## SAUSA300_0689 (Glycosyl transferase, group 2 family protein) in Staphylococcus aureus

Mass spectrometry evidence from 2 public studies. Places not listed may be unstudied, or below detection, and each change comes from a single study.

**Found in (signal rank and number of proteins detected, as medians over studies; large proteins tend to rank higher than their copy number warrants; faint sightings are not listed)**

cultured cells; #910 of 1900 (2 studies, 730 to 1100)

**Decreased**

Staphylococcus aureus USA300 Lac (JE2) cells; 6 µM L15 (5 h) vs DMSO: 2× (n=4)
cells of Staphylococcus aureus USA300 LAC grown in TSB; 6 h vs 3 h of growth: 1.6× (n=4)
cells of Staphylococcus aureus USA300 LAC grown in TSB; 16 h vs 3 h of growth: 1.9× (n=4)